# Rattus norvegicus Actr1b Beta-centractin

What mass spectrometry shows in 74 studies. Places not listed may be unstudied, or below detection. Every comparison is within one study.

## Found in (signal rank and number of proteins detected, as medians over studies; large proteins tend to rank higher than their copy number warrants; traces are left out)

- spinal dorsal horn: rank 160 of 1700 (1 study)
- nucleus accumbens: rank 390 of 5900 (2 studies, 300 to 480)
- RCS cells: rank 310 of 3400 (1 study)
- INS-1E cells: rank 580 of 10000 (1 study)
- medial prefrontal cortex: rank 470 of 4500 (1 study)
- ovary: rank 350 of 2400 (1 study)
- cortical neurons: rank 530 of 4700 (1 study)
- hippocampus: rank 500 of 4200 (10 studies, middle half 460 to 1400)
- frontal cortex: rank 610 of 5800 (2 studies, 560 to 660)
- cerebellar white matter: rank 590 of 4900 (1 study)
- cerebellum molecular layer: rank 660 of 5100 (1 study)
- brain: rank 660 of 3300 (5 studies, 330 to 1500)
- cardiac fibroblasts: rank 670 of 2800 (1 study)
- glomerulus: rank 1100 of 6200 (1 study)
- ependymal cells: rank 480 of 1100 (1 study)
- bone marrow mesenchymal stromal cells: rank 1200 of 7300 (1 study)
- colon: rank 680 of 1800 (1 study)
- cochlea: rank 740 of 2000 (1 study)
- visual cortex: rank 760 of 1900 (1 study)
- neocortex: rank 1000 of 3300 (1 study)
- medial amygdala: rank 1200 of 4500 (1 study)
- heart: rank 1200 of 4400 (7 studies, 720 to 2400)
- prostate: rank 1100 of 3900 (1 study)
- cerebral cortex: rank 1100 of 3900 (1 study)
- INS-1 cells: rank 1300 of 5000 (1 study)
- cultured neuronal cells: rank 1600 of 6300 (1 study)
- lung: rank 1800 of 7600 (2 studies, 1700 to 1800)
- right atrium: rank 1600 of 5700 (1 study)
- kidney tubules: rank 1600 of 5900 (1 study)
- trigeminal ganglion: rank 1500 of 4800 (1 study)
- heart left ventricle: rank 1300 of 3400 (3 studies, 1100 to 1500)
- liver: rank 1400 of 4100 (5 studies, 1100 to 1800)
- left atrium: rank 1700 of 5600 (1 study)
- oligodendrocyte precursor cells: rank 1400 of 3400 (1 study)
- primary hepatocytes: rank 1100 of 2200 (1 study)
- spinal cord: rank 2000 of 6700 (2 studies, 750 to 3200)
- skeletal muscle: rank 1400 of 3400 (1 study)
- right ventricle: rank 1900 of 5300 (1 study)
- left ventricle: rank 1900 of 5400 (1 study)
- astrocytes: rank 1600 of 3700 (1 study)
- Sertoli cells: rank 2000 of 4400 (1 study)
- kidney: rank 2500 of 7300 (3 studies, 1600 to 2600)
- cardiomyocytes: rank 1800 of 3500 (2 studies, 1100 to 2500)
- PC12 cells: rank 2100 of 3700 (2 studies, 1900 to 2300)
- neurointermediate lobe of pituitary: rank 2900 of 7400 (2 studies)
- submandibular gland: rank 2400 of 4700 (1 study)
- testis: rank 2800 of 5600 (1 study)
- R28 cells: rank 2500 of 4200 (1 study)
- spermatids: rank 2800 of 4200 (1 study)
- spermatocytes: rank 3000 of 4300 (1 study)
- NR8383 cells: rank 4100 of 6000 (1 study)

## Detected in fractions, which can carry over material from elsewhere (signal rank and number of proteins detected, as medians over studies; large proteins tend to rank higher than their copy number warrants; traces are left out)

- INS-1E cells, cytoplasm: rank 260 of 6800 (1 study)
- INS-1E cells, nucleus: rank 730 of 9300 (1 study)
- frontal cortex, synaptosomes: rank 670 of 6700 (1 study)
- striatum, membranes: rank 430 of 2400 (1 study)
- brain, synaptic vesicles: rank 620 of 3200 (1 study)
- hippocampus, synaptoneurosomes: rank 960 of 3800 (1 study)
- INS-1E cells, membranes: rank 1700 of 9300 (1 study)

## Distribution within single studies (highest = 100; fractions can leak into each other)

- kidney 100, skeletal muscle 95, lung 84, testis 42
- fractions of INS-1E cells: cytoplasm 100, nucleus 38, whole 31, membranes 9

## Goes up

- 3 days of differentiation vs undifferentiated myoblasts [membrane-enriched fraction of rat L6 myoblast cell line differentiated into myotubes]: 1.4x (n=3)
- 7-day myotubes vs undifferentiated myoblasts [membrane-enriched fraction of rat L6 myoblast cell line differentiated into myotubes]: 2.2x (n=3)

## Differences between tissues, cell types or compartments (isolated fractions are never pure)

- synaptic vesicle fraction vs synaptosome fraction [Rattus norvegicus brain]: 9.1x lower (n=3)
- cardiac fibroblasts vs cardiomyocytes [Rattus norvegicus]: 2.1x higher (n=3)
- defect callus with scaffold vs contralateral bone, non-diabetic rats, 21 days [femoral bone tissue of rats]: 1.4x higher (n=4)
- defect callus with scaffold vs contralateral bone, diabetic rats, 21 days [femoral bone tissue of rats]: 1.4x higher (n=4)
- cytoplasm vs total lysate [Rattus norvegicus INS-1E cells]: 2.4x higher (n=3)
- membrane fraction vs total lysate [Rattus norvegicus INS-1E cells]: 4x lower (n=3)
- testis vs kidney [Rattus norvegicus]: 2.2x lower (n=4)